# PC O-16:0_1:0

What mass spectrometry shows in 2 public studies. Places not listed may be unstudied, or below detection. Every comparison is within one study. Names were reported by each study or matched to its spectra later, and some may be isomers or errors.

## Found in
blood plasma (Homo sapiens); 1 study
liver (Macaca fascicularis); 1 study
hepatic portal vein serum (Macaca fascicularis); 1 study